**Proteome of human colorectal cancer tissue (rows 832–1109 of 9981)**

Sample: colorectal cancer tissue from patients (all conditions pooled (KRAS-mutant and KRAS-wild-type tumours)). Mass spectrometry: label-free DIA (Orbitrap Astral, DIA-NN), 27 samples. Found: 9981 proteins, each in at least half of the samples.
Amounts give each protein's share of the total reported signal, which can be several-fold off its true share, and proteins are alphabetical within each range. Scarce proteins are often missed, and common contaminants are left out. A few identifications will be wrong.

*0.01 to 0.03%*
Symbol,Protein
A1BG,Alpha-1B-glycoprotein
ACADM,"Medium-chain specific acyl-CoA dehydrogenase, mitochondrial"
ACADS,"Short-chain specific acyl-CoA dehydrogenase, mitochondrial"
ACADSB,"Short/branched chain specific acyl-CoA dehydrogenase, mitochondrial"
ACLY,ATP-citrate synthase
ACO1,Cytoplasmic aconitate hydratase
ACP1,Low molecular weight phosphotyrosine protein phosphatase
ACSL5,Long-chain-fatty-acid--CoA ligase 5
ACTR1A,Alpha-centractin
AEBP1,Adipocyte enhancer-binding protein 1
AIFM1,"Apoptosis-inducing factor 1, mitochondrial"
AK1,Adenylate kinase isoenzyme 1
AKR1C3,Aldo-keto reductase family 1 member C3
AKR7A2,Aflatoxin B1 aldehyde reductase member 2
ALDH1L2,Mitochondrial 10-formyltetrahydrofolate dehydrogenase
ALDH7A1,Alpha-aminoadipic semialdehyde dehydrogenase
AP2A1,AP-2 complex subunit alpha-1
AP2B1,AP-2 complex subunit beta
APEH,Acylamino-acid-releasing enzyme
APMAP,Adipocyte plasma membrane-associated protein
APOC3,Apolipoprotein C-III
APOH,Beta-2-glycoprotein 1
ARF6,ADP-ribosylation factor 6
ARL1,ADP-ribosylation factor-like protein 1
ARPC5L,Actin-related protein 2/3 complex subunit 5-like protein
ATP6V1B2,"V-type proton ATPase subunit B, brain isoform"
BASP1,Brain acid soluble protein 1
BDH1,"D-beta-hydroxybutyrate dehydrogenase, mitochondrial"
BSG,Basigin
BUB3,Mitotic checkpoint protein BUB3
C11orf54,Ester hydrolase C11orf54
C4B,Complement C4-B
C4BPA,C4b-binding protein alpha chain
CACHD1,VWFA and cache domain-containing protein 1
CACYBP,Calcyclin-binding protein
CAND1,Cullin-associated NEDD8-dissociated protein 1
CAPN2,Calpain-2 catalytic subunit
CAV1,Caveolin-1
CD47,Leukocyte surface antigen CD47
CDC37,Hsp90 co-chaperone Cdc37
CDH1,Cadherin-1
CFB,Complement factor B
CFDP1,Craniofacial development protein 1
CFH,Complement factor H
CHCHD3,MICOS complex subunit MIC19
CLTB,Clathrin light chain B
CNN3,Calponin-3
CNPY2,Protein canopy homolog 2
COMT,Catechol O-methyltransferase
COPE,Coatomer subunit epsilon
CORO1C,Coronin-1C
CORO7,Coronin-7
COX17,Cytochrome c oxidase copper chaperone
CP,Ceruloplasmin
CPNE1,Copine-1
CTNNA1,Catenin alpha-1
CTNND1,Catenin delta-1
CYB5B,Cytochrome b5 type B
DARS1,"Aspartate--tRNA ligase, cytoplasmic"
DCTN2,Dynactin subunit 2
DDX39B,Spliceosome RNA helicase DDX39B
DDX3Y,ATP-dependent RNA helicase DDX3Y
DDX5,Probable ATP-dependent RNA helicase DDX5
DHRS7,Dehydrogenase/reductase SDR family member 7
DLAT,"Dihydrolipoyllysine-residue acetyltransferase component of pyruvate dehydrogenase complex, mitochondrial"
DNAJA2,DnaJ homolog subfamily A member 2
DNM2,Dynamin-2
DOCK8,Dedicator of cytokinesis protein 8
DPP3,Dipeptidyl peptidase 3
DPT,Dermatopontin
DYNLL1,"Dynein light chain 1, cytoplasmic"
EDF1,Endothelial differentiation-related factor 1
EFEMP1,EGF-containing fibulin-like extracellular matrix protein 1
EHD1,EH domain-containing protein 1
EIF1B,Eukaryotic translation initiation factor 1b
EIF4A3,Eukaryotic initiation factor 4A-III
EIF4G2,Eukaryotic translation initiation factor 4 gamma 2
ELAVL1,ELAV-like protein 1
ELOB,Elongin-B
ELOC,Elongin-C
EML2,Echinoderm microtubule-associated protein-like 2
EPB41L2,Band 4.1-like protein 2
EPPK1,Epiplakin
EPRS1,Bifunctional glutamate/proline--tRNA ligase
F13A1,Coagulation factor XIII A chain
FIS1,Mitochondrial fission 1 protein
FKBP11,Peptidyl-prolyl cis-trans isomerase FKBP11
FTH1,Ferritin heavy chain
FTL,Ferritin light chain
FUCA1,Tissue alpha-L-fucosidase
G6PD,Glucose-6-phosphate 1-dehydrogenase
GART,Trifunctional purine biosynthetic protein adenosine-3
GCA,Grancalcin
GGH,Gamma-glutamyl hydrolase
GLB1,Beta-galactosidase
GLRX3,Glutaredoxin-3
GNG12,Guanine nucleotide-binding protein G(I)/G(S)/G(O) subunit gamma-12
GOT1,"Aspartate aminotransferase, cytoplasmic"
HACD3,Very-long-chain (3R)-3-hydroxyacyl-CoA dehydratase 3
HBG1,Hemoglobin subunit gamma-1
HIBADH,"3-hydroxyisobutyrate dehydrogenase, mitochondrial"
HK1,Hexokinase-1
HLA-DRA,"HLA class II histocompatibility antigen, DR alpha chain"
HLA-DRB1,"HLA class II histocompatibility antigen, DRB1 beta chain"
HLA-E,"HLA class I histocompatibility antigen, alpha chain E"
HMGCL,"Hydroxymethylglutaryl-CoA lyase, mitochondrial"
HNRNPA0,Heterogeneous nuclear ribonucleoprotein A0
HNRNPUL1,Heterogeneous nuclear ribonucleoprotein U-like protein 1
HRG,Histidine-rich glycoprotein
HSPH1,Heat shock protein 105 kDa
HTATIP2,Protein HTATIP2
IDH3A,"Isocitrate dehydrogenase [NAD] subunit alpha, mitochondrial"
IFI30,Gamma-interferon-inducible lysosomal thiol reductase
IGHV1OR15-1,Immunoglobulin heavy variable 1/OR15-1 (non-functional)
IGHV3-74,Immunoglobulin heavy variable 3-74
IGKV3-20,Immunoglobulin kappa variable 3-20
ILK,Scaffold protein ILK
IMMT,MICOS complex subunit MIC60
IMPDH2,Inosine-5'-monophosphate dehydrogenase 2
ITIH2,Inter-alpha-trypsin inhibitor heavy chain H2
KMT2A,Histone-lysine N-methyltransferase 2A
KNG1,Kininogen-1
KPNA3,Importin subunit alpha-4
LAMB2,Laminin subunit beta-2
LAMC1,Laminin subunit gamma-1
LAMP1,Lysosome-associated membrane glycoprotein 1
LBR,Delta(14)-sterol reductase LBR
LETM1,Mitochondrial proton/calcium exchanger protein
LGALS3BP,Galectin-3-binding protein
LMAN1,Protein ERGIC-53
LONP1,"Lon protease homolog, mitochondrial"
LSM2,U6 snRNA-associated Sm-like protein LSm2
LSM6,U6 snRNA-associated Sm-like protein LSm6
LSM7,U6 snRNA-associated Sm-like protein LSm7
LUC7L2,Putative RNA-binding protein Luc7-like 2
LYPLA1,Acyl-protein thioesterase 1
MANF,Mesencephalic astrocyte-derived neurotrophic factor
MAPK1,Mitogen-activated protein kinase 1
MAPK13,Mitogen-activated protein kinase 13
MATR3,Matrin 3
MCM2,DNA replication licensing factor MCM2
MESD,LRP chaperone MESD
MGST1,Microsomal glutathione S-transferase 1
MGST3,"Glutathione S-transferase 3, mitochondrial"
MLEC,Malectin
MPST,3-mercaptopyruvate sulfurtransferase
MRPL12,Large ribosomal subunit protein bL12m
MTHFD1,"C-1-tetrahydrofolate synthase, cytoplasmic"
MYO1C,Unconventional myosin-Ic
NAP1L1,Nucleosome assembly protein 1-like 1
NAPRT,Nicotinate phosphoribosyltransferase
NDRG1,Protein NDRG1
NDRG2,Protein NDRG2
NDUFA2,NADH dehydrogenase [ubiquinone] 1 alpha subcomplex subunit 2
NDUFA8,NADH dehydrogenase [ubiquinone] 1 alpha subcomplex subunit 8
NDUFB10,NADH dehydrogenase [ubiquinone] 1 beta subcomplex subunit 10
NDUFB11,"NADH dehydrogenase [ubiquinone] 1 beta subcomplex subunit 11, mitochondrial"
NDUFS1,"NADH-ubiquinone oxidoreductase 75 kDa subunit, mitochondrial"
NDUFS6,"NADH dehydrogenase [ubiquinone] iron-sulfur protein 6, mitochondrial"
NDUFS8,"NADH dehydrogenase [ubiquinone] iron-sulfur protein 8, mitochondrial"
NID2,Nidogen-2
NIPSNAP2,Protein NipSnap homolog 2
NNMT,Nicotinamide N-methyltransferase
NNT,"NAD(P) transhydrogenase, mitochondrial"
NOP58,Nucleolar protein 58
NPC2,NPC intracellular cholesterol transporter 2
NPEPPS,Puromycin-sensitive aminopeptidase
NRAS,GTPase NRas
NSF,Vesicle-fusing ATPase
NUDC,Nuclear migration protein nudC
NUDT21,Cleavage and polyadenylation specificity factor subunit 5
OLFM4,Olfactomedin-4
OSTC,Oligosaccharyltransferase complex subunit OSTC
OSTF1,Osteoclast-stimulating factor 1
OTUB1,Ubiquitin thioesterase OTUB1
PABPN1,Polyadenylate-binding protein 2
PAFAH1B3,Platelet-activating factor acetylhydrolase IB subunit alpha1
PAK2,Serine/threonine-protein kinase PAK 2
PARP1,Poly [ADP-ribose] polymerase 1
PCMT1,Protein-L-isoaspartate(D-aspartate) O-methyltransferase
PDCD4,Programmed cell death protein 4
PDCD6,Programmed cell death protein 6
PDHA1,"Pyruvate dehydrogenase E1 component subunit alpha, somatic form, mitochondrial"
PDLIM5,PDZ and LIM domain protein 5
PDLIM7,PDZ and LIM domain protein 7
PDXDC1,Pyridoxal-dependent decarboxylase domain-containing protein 1
PFKP,"ATP-dependent 6-phosphofructokinase, platelet type"
PGM1,Phosphoglucomutase-1
PICK1,PRKCA-binding protein
PIGX,"GPI alpha-1,4-mannosyltransferase I, stabilizing subunit"
PLG,Plasminogen
PLIN3,Perilipin-3
PPIF,"Peptidyl-prolyl cis-trans isomerase F, mitochondrial"
PPIL1,Peptidyl-prolyl cis-trans isomerase-like 1
PPP1CA,Serine/threonine-protein phosphatase PP1-alpha catalytic subunit
PRKAR2A,cAMP-dependent protein kinase type II-alpha regulatory subunit
PRPF19,Pre-mRNA-processing factor 19
PRPH,Peripherin
PRPSAP2,Phosphoribosyl pyrophosphate synthase-associated protein 2
PRTN3,Myeloblastin
PSMB2,Proteasome subunit beta type-2
PSMB4,Proteasome subunit beta type-4
PSMC1,26S proteasome regulatory subunit 4
PSMC2,26S proteasome regulatory subunit 7
PSMC5,26S proteasome regulatory subunit 8
PSMD13,26S proteasome non-ATPase regulatory subunit 13
PSMD14,26S proteasome non-ATPase regulatory subunit 14
PSMD3,26S proteasome non-ATPase regulatory subunit 3
PSMD7,26S proteasome non-ATPase regulatory subunit 7
PUF60,Poly(U)-binding-splicing factor PUF60
PYCARD,Apoptosis-associated speck-like protein containing a CARD
RAB14,Ras-related protein Rab-14
RAB2A,Ras-related protein Rab-2A
RAB3D,Ras-related protein Rab-3D
RAB3GAP1,Rab3 GTPase-activating protein catalytic subunit
RBM3,RNA-binding protein 3
RBM8A,RNA-binding protein 8A
REG4,Regenerating islet-derived protein 4
RERE,Arginine-glutamic acid dipeptide repeats protein
RHOC,Rho-related GTP-binding protein RhoC
RNASET2,Ribonuclease T2
RPL13A,Large ribosomal subunit protein uL13
RPL19,Large ribosomal subunit protein eL19
RPL34,Large ribosomal subunit protein eL34
RPL37A,Large ribosomal subunit protein eL43
RPS15,Small ribosomal subunit protein uS19
RPS24,Small ribosomal subunit protein eS24
RTN3,Reticulon-3
RTN4,Reticulon-4
RUVBL2,RuvB-like 2
S100A16,Protein S100-A16
SAFB,Scaffold attachment factor B1
SAMHD1,Deoxynucleoside triphosphate triphosphohydrolase SAMHD1
SCARB2,Lysosome membrane protein 2
SCO1,"Protein SCO1 homolog, mitochondrial"
SEC13,Protein SEC13 homolog
SEPTIN11,Septin-11
SEPTIN9,Septin-9
SF1,Splicing factor 1
SF3B2,Splicing factor 3B subunit 2
SF3B6,Splicing factor 3B subunit 6
SH3KBP1,SH3 domain-containing kinase-binding protein 1
SMTN,Smoothelin
SNRPB2,U2 small nuclear ribonucleoprotein B''
SNRPE,Small nuclear ribonucleoprotein E
SNRPF,Small nuclear ribonucleoprotein F
SNX3,Sorting nexin-3
SPCS1,Signal peptidase complex subunit 1
SRM,Spermidine synthase
SRP14,Signal recognition particle 14 kDa protein
SRSF6,Serine/arginine-rich splicing factor 6
SSBP1,"Single-stranded DNA-binding protein, mitochondrial"
STAT1,Signal transducer and activator of transcription 1-alpha/beta
SUGT1,Protein SGT1 homolog
SULT1A1,Sulfotransferase 1A1
SURF4,Surfeit locus protein 4
TAB1,TGF-beta-activated kinase 1 and MAP3K7-binding protein 1
TECR,Very-long-chain enoyl-CoA reductase
TES,Testin
TFG,Protein TFG
TM9SF2,Transmembrane 9 superfamily member 2
TMA7B/TMA7,Translation machinery-associated protein 7B
TMED7,Transmembrane emp24 domain-containing protein 7
TMT1A,Thiol S-methyltransferase TMT1A
TOMM40,Mitochondrial import receptor subunit TOM40 homolog
TUBB8,Tubulin beta-8 chain
TXNRD1,"Thioredoxin reductase 1, cytoplasmic"
U2AF1,Splicing factor U2AF 35 kDa subunit
UBE2D3/UBE2D2,Ubiquitin-conjugating enzyme E2 D3
UBE2I,SUMO-conjugating enzyme UBC9
UBE2V1,Ubiquitin-conjugating enzyme E2 variant 1
UGGT1,UDP-glucose:glycoprotein glucosyltransferase 1
UQCRQ,Cytochrome b-c1 complex subunit 8
VAPA,Vesicle-associated membrane protein-associated protein A
VCAN,Versican core protein
VPS26A,Vacuolar protein sorting-associated protein 26A
VPS35,Vacuolar protein sorting-associated protein 35
ZNF518A,Zinc finger protein 518A